Title: POZ (BTB) and AT hook containing zinc finger 1 (Patz1) in Rattus norvegicus [A0A0G2K420]

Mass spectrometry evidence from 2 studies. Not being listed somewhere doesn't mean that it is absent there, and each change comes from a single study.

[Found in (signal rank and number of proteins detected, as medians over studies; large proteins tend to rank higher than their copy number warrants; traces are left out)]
* heart primordium	no. 3100 of 7200 (1 study)
* INS-1E cells	no. 4800 of 10000 (1 study)

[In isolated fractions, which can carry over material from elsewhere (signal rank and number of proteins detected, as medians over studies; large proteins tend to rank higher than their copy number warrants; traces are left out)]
* INS-1E cells, nucleus	no. 1700 of 9300 (1 study)

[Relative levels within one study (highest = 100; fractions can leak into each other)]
* fractions of INS-1E cells: nucleus 100, membranes 20, whole 15, cytoplasm 3

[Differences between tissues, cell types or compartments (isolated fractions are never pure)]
* Rattus norvegicus INS-1E cells | cytoplasm vs total lysate | 8.8-fold lower (n=3)
* Rattus norvegicus INS-1E cells | nucleus vs total lysate | 6-fold higher (n=3)